## Iron-sulfur clusters transporter ABCB7, mitochondrial (Abcb7) in Rattus norvegicus [Q704E8]

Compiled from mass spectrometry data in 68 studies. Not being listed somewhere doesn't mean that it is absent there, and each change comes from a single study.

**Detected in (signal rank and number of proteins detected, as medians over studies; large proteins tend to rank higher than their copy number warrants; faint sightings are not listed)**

  INS-1E cells | no. 770 of 10000 (1 study)
  left ventricle | no. 830 of 5400 (1 study)
  right ventricle | no. 670 of 3200 (2 studies, 540 to 810)
  kidney tubules | no. 980 of 5900 (1 study)
  lateral septum | no. 830 of 3800 (1 study)
  left atrium | no. 1100 of 5600 (1 study)
  right atrium | no. 1200 of 5700 (1 study)
  heart | no. 1100 of 4000 (11 studies, middle half 820 to 1100)
  neurointermediate lobe of pituitary | no. 1400 of 7400 (2 studies, 1300 to 1500)
  glomerulus | no. 1400 of 6200 (1 study)
  liver | no. 1100 of 3300 (13 studies, middle half 860 to 1500)
  heart left ventricle | no. 1100 of 3300 (4 studies, 690 to 1200)
  heart ventricle | no. 880 of 2100 (1 study)
  frontal cortex | no. 1500 of 5800 (2 studies)
  kidney | no. 1400 of 5100 (5 studies, 1300 to 2700)
  atrial cardiomyocytes | no. 1600 of 4400 (1 study)
  spleen | no. 1200 of 2600 (1 study)
  heart primordium | no. 2100 of 7200 (1 study)
  primitive heart tube | no. 2100 of 7100 (1 study)
  Sertoli cells | no. 1800 of 4400 (1 study)
  bone marrow mesenchymal stromal cells | no. 2400 of 7300 (1 study)
  brain | no. 1800 of 3900 (3 studies, 1700 to 2400)
  R28 cells | no. 1900 of 4200 (1 study)
  cardiomyocytes | no. 2200 of 5500 (1 study)
  prostate | no. 1900 of 3900 (1 study)
  spinal cord | no. 2400 of 6200 (3 studies, 1800 to 3600)
  lung | no. 2500 of 6400 (2 studies, 1600 to 3300)
  nucleus accumbens | no. 2400 of 5900 (2 studies, 2300 to 2500)
  INS-1 cells | no. 2300 of 5000 (1 study)
  medial amygdala | no. 2200 of 4500 (1 study)
  trigeminal ganglion | no. 2300 of 4800 (1 study)
  INS-1 832/13 cells | no. 1900 of 3200 (1 study)
  cerebellum molecular layer | no. 2400 of 5100 (1 study)
  submandibular gland | no. 2300 of 4700 (1 study)
  cardiomyocyte-neuron co-culture | no. 1700 of 2500 (1 study)
  hippocampus | no. 2500 of 5200 (4 studies, 2000 to 2800)
  spermatocytes | no. 2400 of 4300 (1 study)
  neocortex | no. 2100 of 3300 (1 study)
  cultured neuronal cells | no. 3000 of 6300 (1 study)
  cerebellar white matter | no. 2700 of 4900 (1 study)
  medial prefrontal cortex | no. 2600 of 4500 (1 study)
  spermatids | no. 2500 of 4200 (1 study)
  cerebral cortex | no. 2500 of 3900 (1 study)
  NR8383 cells | no. 3200 of 6000 (1 study)

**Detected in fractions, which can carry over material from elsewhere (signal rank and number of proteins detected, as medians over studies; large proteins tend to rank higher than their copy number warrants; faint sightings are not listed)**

  INS-1E cells, membranes | no. 290 of 9300 (1 study)
  right ventricle, mitochondria | no. 330 of 2500 (1 study)
  L6 myoblasts, membranes | no. 600 of 6200 (1 study)
  frontal cortex, synaptosomes | no. 960 of 6700 (1 study)
  INS-1E cells, nucleus | no. 1600 of 9300 (1 study)

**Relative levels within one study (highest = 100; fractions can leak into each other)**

  right ventricle 100, left ventricle 92, left atrium 54, right atrium 47
  fractions of INS-1E cells: membranes 100, whole 35, nucleus 15

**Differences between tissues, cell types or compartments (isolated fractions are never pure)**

  membrane fraction vs total lysate [Rattus norvegicus INS-1E cells]: 2.4× higher (n=3)
  nucleus vs total lysate [Rattus norvegicus INS-1E cells]: 2.1× lower (n=3)
  tubules vs glomeruli, after ex vivo perifusion [Rattus norvegicus]: 2.5× higher (n=3)
  left atrium vs left ventricle [heart tissue of rats]: 1.7× lower (n=3)
  lung vs kidney [Rattus norvegicus]: 3.3× lower (n=4)
  skeletal muscle vs liver, both fresh frozen [Rattus norvegicus]: 2.8× higher (n=4)
  right atrium vs right ventricle [heart tissue of rats]: 2× lower (n=3)
  testis vs kidney [Rattus norvegicus]: 4.7× lower (n=4)